Proteins captured by an Ibrutinib-derived vinyl phosphonamidate alkyne probe in human Ramos cells

Probe 9 is built on the pyrazolopyrimidine scaffold of the BTK inhibitor Ibrutinib but carries a vinyl phosphonamidate, a mild cysteine electrophile, together with an alkyne handle. Living Ramos B-lymphoma cells were treated with 10 µM probe or DMSO. Lysates were then clicked to biotin azide, and labelled proteins were pulled down on streptavidin and quantified.

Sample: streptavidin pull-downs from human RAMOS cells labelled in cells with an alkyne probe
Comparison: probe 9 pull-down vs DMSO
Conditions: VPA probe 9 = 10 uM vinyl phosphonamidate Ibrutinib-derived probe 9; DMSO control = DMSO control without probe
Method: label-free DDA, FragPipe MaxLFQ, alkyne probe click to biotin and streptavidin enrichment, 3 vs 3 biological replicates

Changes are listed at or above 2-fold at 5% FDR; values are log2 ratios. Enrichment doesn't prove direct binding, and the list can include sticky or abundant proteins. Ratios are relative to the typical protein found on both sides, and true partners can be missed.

Of 709 proteins tested, 3 were enriched.

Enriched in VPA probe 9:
BTK: +2.8, 3/3 agree; SLC25A3: +2.6, 3/3 agree; VDAC2: +1.6, 3/3 agree.

BTK, whose active-site cysteine is the intended target, is the most strongly enriched protein. The remaining enriched proteins are the mitochondrial phosphate carrier SLC25A3 and the outer-membrane channel VDAC2.